== Dmel\CG8560 GH20109p, Drosophila melanogaster ==

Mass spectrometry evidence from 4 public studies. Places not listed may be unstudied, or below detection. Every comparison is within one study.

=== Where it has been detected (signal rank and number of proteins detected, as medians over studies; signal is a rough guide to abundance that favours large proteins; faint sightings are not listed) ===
- larva [no. 1800 of 5100 (2 studies, 1400 to 2200)]
- midgut [no. 1200 of 2400 (1 study)]
- prepupa [no. 3200 of 6900 (1 study)]

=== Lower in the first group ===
- dissected guts of adult male Drosophila melanogaster; P. entomophila infection (6 h) vs uninfected: 3.1x (n=5)
- dissected guts of adult male Drosophila melanogaster; P. entomophila infection (16 h) vs uninfected: 5.1x (n=5)
- dissected guts of adult female Drosophila melanogaster; P. entomophila infection (16 h) vs uninfected: 10x (n=5)
- midguts of w1118 Drosophila melanogaster animals; 0 h RPF vs -4 h RPF: 1.6x (n=4)